Escherichia coli clinical isolate B36: proteome after 2 h in pooled human serum compared with RPMI 1640

Cells of the E. coli clinical isolate B36 were pregrown overnight in lysogeny broth. They were then resuspended either in pooled human serum from many donors or in RPMI 1640 medium, and both were shaken at 37 °C for 2 h. Serum mimics the bloodstream that bacteria face during sepsis, with its own nutrients and antimicrobial components, while RPMI is a defined tissue-culture medium. Whole-cell proteins were quantified by SWATH mass spectrometry.

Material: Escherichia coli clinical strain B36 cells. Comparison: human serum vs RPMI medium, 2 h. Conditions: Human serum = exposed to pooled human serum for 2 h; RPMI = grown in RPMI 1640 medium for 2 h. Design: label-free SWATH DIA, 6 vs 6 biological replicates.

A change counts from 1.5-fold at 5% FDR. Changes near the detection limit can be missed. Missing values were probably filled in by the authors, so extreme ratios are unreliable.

Of 1870 proteins compared, 49 were higher and 80 lower in “Human serum” than in “RPMI”.

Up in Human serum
  ybiW  29×, 6/6 agree, q=2e-09
  artJ  12×, 6/6 agree, q=2e-09
  argI  10×, 6/6 agree, q=1e-07
  argB  10×, 6/6 agree, q=2e-07
  argC  8.1×, 6/6 agree, q=0.0003
  tdcB  7.6×, 6/6 agree, q=0.001
  melR  7.2×, 5/6 agree, q=0.04
  rmf  6×, 6/6 agree, q=0.03
  cspD  5.8×, 6/6 agree, q=4e-09
  ybiY  5.4×, 6/6 agree, q=0.0007
  speF  5×, 6/6 agree, q=5e-07
  fsaB  4.9×, 6/6 agree, q=0.0006
  sbcD  4.5×, 6/6 agree, q=4e-05
  fsaA  4.2×, 6/6 agree, q=1e-05
  psuG  3.7×, 6/6 agree, q=0.003
  tdcG  3.6×, 6/6 agree, q=0.0005
  argH  3.4×, 6/6 agree, q=1e-07
  ptsA  3.4×, 6/6 agree, q=0.001
  argD  3.3×, 6/6 agree, q=0.0004
  nanR  3.3×, 6/6 agree, q=9e-07
  pflD  3×, 6/6 agree, q=0.004
  yebV  2.5×, 6/6 agree, q=5e-05
  yacL  2.4×, 6/6 agree, q=0.0007
  fucO  2.3×, 6/6 agree, q=0.0002
  lpxC  2.3×, 6/6 agree, q=7e-05
  raiA  2.2×, 6/6 agree, q=0.0003
  iscR  2.2×, 6/6 agree, q=0.005
  pspE  2.1×, 6/6 agree, q=0.009
  argG  2×, 6/6 agree, q=3e-05
  araA  2×, 6/6 agree, q=0.04
  rpoS  2×, 6/6 agree, q=0.01
  pspA  2×, 6/6 agree, q=0.0008
  gcvH  1.9×, 6/6 agree, q=0.002
  dhaK  1.9×, 6/6 agree, q=0.005
  nfsA  1.8×, 5/6 agree, q=0.02
  uspF  1.7×, 6/6 agree, q=0.0005
  hdeB  1.7×, 6/6 agree, q=0.03
  dhaL  1.6×, 6/6 agree, q=0.0004
  rhlE  1.6×, 6/6 agree, q=0.02
  csiE  1.6×, 6/6 agree, q=0.002
  yniA  1.5×, 6/6 agree, q=5e-05
  alsB  1.5×, 6/6 agree, q=0.0008
  btsR  1.5×, 6/6 agree, q=0.008
  uspG  1.5×, 6/6 agree, q=0.0003
  patZ  1.5×, 6/6 agree, q=0.0003
  yedP  1.5×, 6/6 agree, q=0.001
  gcvA  1.5×, 6/6 agree, q=0.04
  artI  1.5×, 6/6 agree, q=0.02
  purR  1.5×, 6/6 agree, q=0.02

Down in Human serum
  hcr  15×, 6/6 agree, q=2e-09
  ytfE  7.4×, 6/6 agree, q=9e-08
  purT  6.9×, 6/6 agree, q=3e-09
  hmp  6.7×, 6/6 agree, q=2e-06
  hcp  6.7×, 6/6 agree, q=1e-10
  ydbH  6.6×, 5/6 agree, q=0.03
  trmD  5.6×, 6/6 agree, q=0.01
  narJ  5.6×, 6/6 agree, q=1e-06
  purD  5.4×, 6/6 agree, q=3e-08
  purC  4.8×, 6/6 agree, q=2e-09
  purM  4.7×, 6/6 agree, q=3e-06
  purH  4.7×, 6/6 agree, q=2e-09
  ydfZ  4.5×, 6/6 agree, q=6e-07
  narI  4.4×, 6/6 agree, q=1e-05
  purF  4.2×, 6/6 agree, q=2e-07
  purL  4.2×, 6/6 agree, q=6e-08
  narH  3.8×, 6/6 agree, q=1e-07
  purK  3.4×, 6/6 agree, q=2e-06
  glnA  3.4×, 6/6 agree, q=1e-07
  narG  3.4×, 6/6 agree, q=6e-07
  purE  3.4×, 6/6 agree, q=3e-07
  nirB  3.4×, 6/6 agree, q=4e-05
  pbpG  3.4×, 6/6 agree, q=0.01
  yebG  3.2×, 6/6 agree, q=0.004
  glnK  3.2×, 6/6 agree, q=0.009
  asnA  3×, 5/6 agree, q=0.04
  rnd  2.9×, 6/6 agree, q=4e-06
  ybcJ  2.8×, 6/6 agree, q=1e-05
  serA  2.8×, 6/6 agree, q=0.003
  ilvC  2.7×, 6/6 agree, q=0.0006
  glyA  2.7×, 6/6 agree, q=5e-08
  pyrB  2.7×, 6/6 agree, q=0.01
  chaC  2.6×, 6/6 agree, q=0.001
  pyrI  2.6×, 6/6 agree, q=0.02
  feoA  2.6×, 6/6 agree, q=0.0007
  purN  2.5×, 6/6 agree, q=0.0001
  glnQ  2.5×, 6/6 agree, q=0.001
  tatE  2.5×, 6/6 agree, q=0.008
  deaD  2.3×, 6/6 agree, q=7e-05
  asnB  2.3×, 5/6 agree, q=0.03
  cspE  2.3×, 6/6 agree, q=0.0003
  yjiM  2.3×, 6/6 agree, q=0.0002
  ilvA  2.3×, 6/6 agree, q=2e-06
  modA  2.2×, 6/6 agree, q=0.02
  cspA  2.1×, 6/6 agree, q=0.01
  hycE  2.1×, 6/6 agree, q=0.02
  guaC  2.1×, 6/6 agree, q=3e-05
  cspG  1.9×, 6/6 agree, q=0.02
  nemA  1.9×, 6/6 agree, q=0.003
  rsxC  1.9×, 6/6 agree, q=0.007
  speC  1.9×, 6/6 agree, q=0.0008
  fis  1.9×, 5/6 agree, q=0.04
  dapF  1.9×, 6/6 agree, q=0.03
  ilvE  1.9×, 6/6 agree, q=7e-05
  pdxK  1.9×, 5/6 agree, q=0.05
  uvrY  1.9×, 6/6 agree, q=0.0004
  pyrC  1.9×, 6/6 agree, q=0.006
  feoB  1.9×, 6/6 agree, q=0.02
  cfa  1.8×, 6/6 agree, q=0.002
  pyrD  1.8×, 6/6 agree, q=0.0006
  proP  1.8×, 6/6 agree, q=0.03
  ilvD  1.8×, 6/6 agree, q=0.0003
  narX  1.7×, 6/6 agree, q=0.006
  tehB  1.7×, 6/6 agree, q=4e-05
  ilvG  1.7×, 6/6 agree, q=0.002
  prs  1.7×, 6/6 agree, q=0.0001
  mdaB  1.7×, 5/6 agree, q=0.03
  gltD  1.7×, 6/6 agree, q=0.001
  cspC  1.7×, 6/6 agree, q=0.02
  oppF  1.7×, 6/6 agree, q=0.0004
  panD  1.6×, 6/6 agree, q=0.01
  gdhA  1.6×, 6/6 agree, q=0.004
  tatD  1.6×, 6/6 agree, q=0.02
  mazG  1.6×, 6/6 agree, q=0.02
  guaB  1.6×, 6/6 agree, q=0.0008
  iscA  1.6×, 5/6 agree, q=0.03
  cysG  1.6×, 6/6 agree, q=8e-05
  proQ  1.5×, 6/6 agree, q=0.002
  oppD  1.5×, 6/6 agree, q=3e-05
  ptsG  1.5×, 6/6 agree, q=0.01

In serum, arginine biosynthesis enzymes (ArgB, ArgC, ArgD, ArgG, ArgH, ArgI) and the arginine-binding protein ArtJ rise, along with the ornithine decarboxylase SpeF and the ribosome-hibernation factors Rmf and RaiA. Purine biosynthesis enzymes (the Pur proteins) fall, and so do nitrate and nitrite reductases (NarGHIJ, NirB) and the nitric-oxide-response proteins Hmp, Hcp, Hcr and YtfE. The lower levels of the nitrate-related proteins in serum likely reflect the nitrate salt that RPMI 1640 contains.